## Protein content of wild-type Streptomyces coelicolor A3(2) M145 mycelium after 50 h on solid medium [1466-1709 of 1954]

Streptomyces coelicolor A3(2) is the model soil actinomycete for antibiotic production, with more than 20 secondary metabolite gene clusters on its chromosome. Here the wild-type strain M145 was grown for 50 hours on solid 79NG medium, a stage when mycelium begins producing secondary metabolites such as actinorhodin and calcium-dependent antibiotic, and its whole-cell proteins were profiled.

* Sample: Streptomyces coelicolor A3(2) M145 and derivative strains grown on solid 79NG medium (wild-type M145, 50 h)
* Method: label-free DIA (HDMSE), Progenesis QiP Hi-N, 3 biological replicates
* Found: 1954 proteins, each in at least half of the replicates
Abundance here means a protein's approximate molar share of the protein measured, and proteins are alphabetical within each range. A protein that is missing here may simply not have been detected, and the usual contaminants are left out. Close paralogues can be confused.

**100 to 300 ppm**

| Symbol | Accession | Description |
| --- | --- | --- |
| absA2 | Q7AKM3 | Two component system response regulator |
| actVA6 | Q7AKH6 | ABM domain-containing protein |
| apt | P52561 | Adenine phosphoribosyltransferase |
| bldKA | Q93IU3 | BldKA_ putative ABC transport system integral membrane protein |
| coaE | Q9S2K7 | Dephospho-CoA kinase |
| cvnB13 | Q9ADJ5 | Roadblock/LAMTOR2 domain-containing protein |
| cvnB6 | Q9X835 | Roadblock/LAMTOR2 domain-containing protein |
| dasR | Q9K492 | HTH-type transcriptional repressor DasR |
| dcd | Q9X8W0 | dCTP deaminase, dUMP-forming |
| dnaX | Q9RKL5 | DNA polymerase III subunit gamma/tau |
| glgC | P72394 | Glucose-1-phosphate adenylyltransferase |
| hrdD | P18249 | RNA polymerase principal sigma factor HrdD |
| murA | Q9L1U5 | UDP-N-acetylglucosamine 1-carboxyvinyltransferase |
| mutA2 | Q9EWD8 | Methylmalonyl CoA mutase |
| nucS | Q9K4C3 | Endonuclease NucS |
| pdxT | Q9L287 | Pyridoxal 5'-phosphate synthase subunit PdxT |
| pyrF | Q9KXR8 | Orotidine 5'-phosphate decarboxylase |
| recA | O50487 | Protein RecA |
| rlmN | O86754 | Probable dual-specificity RNA methyltransferase RlmN |
| rph | Q9S2H7 | Ribonuclease PH |
| rsmG | O54571 | Ribosomal RNA small subunit methyltransferase G |
| SCO0200 | Q9RI46 | UspA domain-containing protein |
| SCO0224 | Q9S1R7 | Questin oxidase family protein |
| SCO0245 | Q9S1P6 | Integral membrane protein |
| SCO0276 | Q9S2D7 | Oxidoreductase |
| SCO0388 | Q9RJK0 | Heparin-sulfate lyase N-terminal domain-containing protein |
| SCO0405 | Q9RJT1 | SAM-dependent methyltransferase |
| SCO0417 | Q9RJR9 | DUF1838 domain-containing protein |
| SCO0500 | Q9RK06 | DUF5302 domain-containing protein |
| SCO0513 | Q9RJL9 | Integral membrane protein |
| SCO0524 | Q9RK85 | Possible gluconolactonase |
| SCO0563 | Q9RJH7 | WGR domain-containing protein |
| SCO0767 | Q9RJC6 | SpoIIE family protein phosphatase |
| SCO0780 | Q7AKR2 | Zinc-binding oxidoreductase |
| SCO0782 | Q9EWS0 | Putative ribose-phosphate pyrophosphokinase |
| SCO0803 | Q9RD74 | RNA polymerase sigma factor |
| SCO0929 | Q9RCY1 | SAM-dependent methyltransferase |
| SCO0939 | Q9RCX1 | Hydrolase |
| SCO0954 | Q9RIV2 | Acetyltransferase |
| SCO1054 | Q9K3K6 | Aminotransferase |
| SCO1361 | Q9AKA1 | Pyridoxamine 5'-phosphate oxidase family protein |
| SCO1437 | Q9RKZ5 | Membrane protein |
| SCO1503 | Q9KXP7 | Secreted protein |
| SCO1517 | Q9L292 | Secreted protein |
| SCO1534 | Q9L275 | DNA polymerase III |
| SCO1553 | Q9L1C9 | uroporphyrinogen-III C-methyltransferase |
| SCO1571 | Q9L1B0 | Pyridoxamine 5'-phosphate oxidase putative domain-containing protein |
| SCO1855 | Q93RX1 | Precorrin-4 C11-methyltransferase |
| SCO2004 | Q9S2J9 | Formate dehydrogenase |
| SCO2116 | Q9S2M7 | Secreted protein |
| SCO2170 | Q9S2R6 | Methyltransferase |
| SCO2216 | Q9KZ21 | Two-component system response regulator |
| SCO2449 | Q9L097 | AAA+ ATPase domain-containing protein |
| SCO2644 | Q9L1Z1 | LysR-family transcriptional regulator |
| SCO2767 | Q9RDG1 | ATP/GTP-binding protein |
| SCO2806 | Q9F3H5 | Mutase |
| SCO2899 | Q9KZQ4 | 10 kDa chaperonin |
| SCO2902 | Q9S2H9 | dITP/XTP pyrophosphatase |
| SCO2910 | Q9S2H1 | Cysteine synthase |
| SCO3024 | Q9KZM0 | Transport protein |
| SCO3384 | Q9X845 | DUF2520 domain-containing protein |
| SCO3473 | Q9RKG4 | Aldolase |
| SCO3653 | Q9X8S0 | Two-component system regulator |
| SCO3913 | Q9X8U9 | N-acetyltransferase domain-containing protein |
| SCO3917 | Q9X8V3 | N-acetyltransferase domain-containing protein |
| SCO3923 | Q53867 | Uncharacterized protein SCO3923 |
| SCO3960 | Q9ZBX2 | Hydrolase |
| SCO4006 | Q9ADP9 | Fatty acid CoA ligase |
| SCO4395 | Q9K3V0 | Hydrolase |
| SCO4436 | Q9KZZ0 | Lyase |
| SCO4453 | Q9KZX3 | YCII-related domain-containing protein |
| SCO4472 | Q9F2R7 | Secreted protein |
| SCO4539 | Q9F3G1 | Uncharacterized protein |
| SCO4558 | Q9XAQ0 | Acetyltransferase |
| SCO4583 | Q9F2X8 | Polyprenyl diphosphate synthase |
| SCO4644 | Q9L0L6 | Putative adenosine/adenine deaminase |
| SCO4961 | Q9EWG2 | MarR-family transcriptional regulator |
| SCO4992 | Q93JK2 | Uncharacterized protein |
| SCO5009 | Q9KY93 | Secretory protein |
| SCO5110 | Q93IU5 | Lipoprotein |
| SCO5136 | Q9F334 | Aminotransferase |
| SCO5142 | Q9FBL6 | Secreted protein |
| SCO5158 | Q9FBK0 | Suppressor of fused-like domain-containing protein |
| SCO5196 | Q9FCJ2 | AIM24 family protein |
| SCO5486 | O86581 | Pyridoxal-phosphate-dependent aminotransferase |
| SCO5497 | Q9Z582 | Cupin 2 conserved barrel domain-containing protein |
| SCO5552 | O86533 | Regulator |
| SCO5561 | Q9ZBR8 | Transcription regulator AsnC/Lrp ligand binding domain-containing protein |
| SCO5725 | O86644 | ESAT-6-like protein |
| SCO5754 | O86814 | CinA C-terminal domain-containing protein |
| SCO5817 | O69994 | DNA hydrolase with mutT domain |
| SCO5844 | O50518 | Alkaline phosphatase family protein |
| SCO5986 | Q93JE1 | Oxidoreductase |
| SCO6059 | Q9X826 | Indole-3-glycerol phosphate synthase |
| SCO6085 | Q9ADH8 | Aminoglycoside phosphotransferase domain-containing protein |
| SCO6208 | Q9Z594 | DNA-binding protein |
| SCO6280 | Q93S09 | Regulatory protein |
| SCO6454 | Q9ZBF9 | ABC transporter ATP-binding protein |
| SCO6474 | Q9ZBK0 | Transcriptional regulator |
| SCO6476 | Q9ZBJ8 | Adenylosuccinate lyase |
| SCO6971 | Q9KZB8 | Methylase |
| SCO7294 | Q9K4M0 | Stress protein |
| SCO7296 | Q9K4L8 | UBP-type domain-containing protein |
| sigH | Q9RIT0 | RNA polymerase sigma factor |
| tag | Q9FBL5 | DNA-3-methyladenine glycosylase I |
| tuf3 | P40175 | Elongation factor Tu-3 |

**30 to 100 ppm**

| Gene | Accession | Name |
| --- | --- | --- |
| actII-4 | P46106 | Probable actinorhodin operon activatory protein |
| argG | P24532 | Argininosuccinate synthase |
| cobI | Q9RJ15 | Precorrin-2 C20-methyltransferase |
| cutS | P0A4I7 | Sensor protein CutS |
| cvnC1 | O86523 | DUF742 domain-containing protein |
| cvnC13 | Q9ADJ4 | DUF742 domain-containing protein |
| eno2 | Q9F3P9 | Enolase 2 |
| gbsA | Q9K3J2 | Betaine aldehyde dehydrogenase |
| ilvB | Q9Z567 | Acetolactate synthase |
| ilvN | Q9Z566 | Acetolactate synthase small subunit |
| leuA | O31046 | 2-isopropylmalate synthase |
| malR | P72396 | HTH-type transcriptional regulator MalR |
| moeA | Q9RKA7 | Molybdopterin molybdenumtransferase |
| mqnD | Q9KXN1 | 1,4-dihydroxy-6-naphtoate synthase |
| mtnA | Q9KYW7 | Methylthioribose-1-phosphate isomerase |
| nadD | Q9RDK7 | Probable nicotinate-nucleotide adenylyltransferase |
| nadK2 | Q9S219 | NAD kinase 2 |
| nagF | Q9S2H6 | PTS system N-acetylglucosamine-specific EIIB component |
| nuoN | Q9XAR7 | NADH-quinone oxidoreductase subunit N |
| obg | P95722 | GTPase Obg |
| orfsyn | Q9L1H1 | Radical SAM core domain-containing protein |
| paaC | Q93JC3 | Phenylacetic acid degradation protein PaaC |
| pfkA1 | O08333 | Pyrophosphate--fructose 6-phosphate 1-phosphotransferase |
| pkaA | P54739 | Serine/threonine-protein kinase PkaA |
| potA | O86831 | Spermidine/putrescine import ATP-binding protein PotA |
| ppk | Q9KZV6 | Polyphosphate kinase |
| pth | Q9K3T8 | Peptidyl-tRNA hydrolase |
| radA | Q9X8L5 | DNA repair protein RadA |
| recF | P36176 | DNA replication and repair protein RecF |
| redF | O54096 | Probable membrane protein |
| rlmG | Q9K3L9 | Ribosomal RNA large subunit methyltransferase G |
| ruvB | Q9L291 | Holliday junction branch migration complex subunit RuvB |
| SCO0168 | Q9RIZ7 | Possible regulator protein |
| SCO0246 | Q9S1P5 | Integral membrane protein |
| SCO0302 | Q9RL15 | TetR-family transcriptional regulator |
| SCO0427 | Q9RL59 | Hydrolase |
| SCO0485 | Q9RK21 | TetR-family transcriptional regulator |
| SCO0590 | Q9RJQ0 | Oxidoreductase |
| SCO0806 | Q9RD71 | LacI-family transcriptional regulatory protein |
| SCO1091 | Q9K3Q7 | Acetyltransferase |
| SCO1198 | Q9RJX2 | Acyl-CoA dehydrogenase |
| SCO1201 | Q8CK36 | Reductase |
| SCO1228 | Q9FCD9 | Acyltransferase |
| SCO1262 | Q9K3H8 | GntR-family transcriptional regulator |
| SCO1289 | Q9K3F2 | GntR-family regulatory protein |
| SCO1317 | Q93IV3 | DUF4442 domain-containing protein |
| SCO1373 | Q9AK89 | Glutamate--cysteine ligase |
| SCO1422 | Q9RKY1 | Membrane protein |
| SCO1500 | Q9KXQ0 | Putative pre-16S rRNA nuclease |
| SCO1555 | Q9L1C7 | Methyltransferase |
| SCO1565 | Q8CJI8 | Glycerophosphoryl diester phosphodiesterase |
| SCO1759 | Q9EWW7 | Transferase |
| SCO1766 | Q9S234 | Glycohydrolase |
| SCO1809 | Q9S280 | Histidine phosphatase family protein |
| SCO1817 | Q9RJ51 | Metalloprotease TldD/E C-terminal domain-containing protein |
| SCO1839 | Q9RJ29 | Transcriptional regulator |
| SCO1901 | Q9X9X1 | Zinc-binding dehydrogenase |
| SCO1951 | Q9Z514 | Putative gluconeogenesis factor |
| SCO2010 | Q9S2J3 | Branched chain amino acid transport permease |
| SCO2062 | Q9S2S7 | NYN domain-containing protein |
| SCO2093 | Q9S2W3 | Carbonic anhydrase |
| SCO2186 | Q9S2Q0 | DUF4240 domain-containing protein |
| SCO2287 | Q9RKP1 | Oxidoreductase |
| SCO2816 | Q93J81 | Luciferase-like domain-containing protein |
| SCO2830 | Q9RDC1 | Probable amino acid ABC transporter protein_ integral membrane component |
| SCO2975 | Q9L060 | FHA domain-containing protein |
| SCO3094 | Q9F2Q5 | DUF501 domain-containing protein |
| SCO3110 | Q9F2P0 | ABC transport system integral membrane protein |
| SCO3119 | Q9F2N1 | SCO3119 protein ( SCE41.28cprotein ) |
| SCO3145 | Q9K3R9 | Secreted protein |
| SCO3275 | Q9X8E8 | MerR-family transcriptional regulator |
| SCO3308 | Q9WX25 | DNA-binding protein |
| SCO3353 | Q9X8L7 | Uncharacterized protein |
| SCO3367 | Q9X8M4 | TetR-family regulator |
| SCO3509 | Q9X865 | DUF5655 domain-containing protein |
| SCO3538 | Q9X8B3 | Uncharacterized protein |
| SCO3577 | Q9XA36 | Ion-transporting ATPase |
| SCO3582 | Q9X935 | Secreted protein |
| SCO3756 | Q9F2M5 | Two component system response regulator |
| SCO3901 | Q9X8T7 | peptidoglycan glycosyltransferase |
| SCO4088 | Q9RKJ8 | DUF3073 domain-containing protein |
| SCO4128 | Q9KYE2 | Membrane protein |
| SCO4129 | Q9KYE1 | Integral membrane protein |
| SCO4186 | Q9K4F4 | Uncharacterized N-acetyltransferase SCO4186 |
| SCO4205 | Q9FCG4 | YbjN domain-containing protein |
| SCO4210 | Q9FCG0 | Uncharacterized protein |
| SCO4232 | Q9L0Q9 | Transcriptional factor regulator |
| SCO4236 | Q9L0Q5 | tRNA/rRNA methyltransferase |
| SCO4288 | Q9KXV3 | Trehalose 6-phosphate phosphatase |
| SCO4633 | Q9L0M7 | NAD(P)-binding domain-containing protein |
| SCO4678 | Q9L0G4 | HTH cro/C1-type domain-containing protein |
| SCO4681 | Q9L0G1 | Short chain dehydrogenase |
| SCO4812 | Q9KY52 | Integral membrane protein |
| SCO4861 | Q9EWE6 | Uncharacterized protein |
| SCO4975 | Q9EWH0 | DUF255 domain-containing protein |
| SCO4991 | Q93JK3 | Sugar transport integral membrane protein |
| SCO5014 | Q9KY88 | Secreted protein |
| SCO5022 | Q9KY80 | Lipoprotein |
| SCO5067 | Q9ADE0 | Carboxylic ester hydrolase |
| SCO5312 | Q9XAG1 | Pyridoxamine 5'-phosphate oxidase putative domain-containing protein |
| SCO5420 | Q9L2A2 | Cholesterol esterase |
| SCO5475 | O86570 | SseB protein C-terminal domain-containing protein |
| SCO5493 | Q9Z586 | Cobalamin-independent methionine synthase MetE C-terminal/archaeal domain-containing protein |
| SCO5698 | Q9KYR7 | N-acetyltransferase domain-containing protein |
| SCO5728 | O86647 | Secreted protein |
| SCO5729 | O86648 | PPE domain-containing protein |
| SCO5843 | O50517 | Phosphodiesterase |
| SCO5853 | O50527 | VOC domain-containing protein |
| SCO6010 | O50504 | Probable ABC-transport system ATP binding protein |
| SCO6052 | O69840 | Membrane protein |
| SCO6084 | Q9ADH9 | DNA polymerase |
| SCO6092 | Q9ADH1 | DUF1697 domain-containing protein |
| SCO6140 | Q9ZBU8 | Two-component system response regulator |
| SCO6169 | Q9ZBP0 | Regulatory protein |
| SCO6225 | O86590 | Secreted protein |
| SCO6286 | Q93S03 | Regulatory protein |
| SCO6339 | O86608 | 3-oxoadipate enol-lactone hydrolase/4-carboxymuconolactone decarboxylase |
| SCO6360 | O86629 | ABC transporter ATP-binding protein |
| SCO6439 | Q9ZBH4 | DNA-binding protein |
| SCO6455 | Q9ZBF8 | ABC transporter ATP-binding protein |
| SCO6731 | Q9X7N7 | Thiolase |
| SCO6816 | Q9L216 | ABC transporter binding lipoprotein |
| SCO6948 | Q9KYJ3 | TsaA-like domain-containing protein |
| SCO7016 | Q9L039 | LacI-family transcriptional regulatory protein |
| SCO7031 | Q9L024 | Beta-D-xylosidase |
| SCO7034 | Q8CJL2 | Aminotransferase |
| SCO7102 | Q9FC84 | Uncharacterized protein |
| SCO7116 | Q9FC70 | PIG-L family deacetylase |
| SCO7168 | Q9FBS4 | GntR-family transcriptional regulator |
| SCO7239 | Q9K4I6 | ER-bound oxygenase mpaB/mpaB'/Rubber oxygenase catalytic domain-containing protein |
| SCO7244 | Q9K4I1 | Probable long-chain-fatty-acid-CoA ligase |
| SCO7246 | Q9K4H9 | DUF397 domain-containing protein |
| SCO7299 | Q9K4L5 | Stress-inducible protein |
| SCO7359 | Q9KYM6 | Hydrolase |
| SCO7608 | Q9F3E9 | VOC domain-containing protein |
| thiG | Q9S2N4 | Thiazole synthase |
| trpE | Q9S2U2 | Anthranilate synthase component 1 |
| tsaD | O86793 | tRNA N6-adenosine threonylcarbamoyltransferase |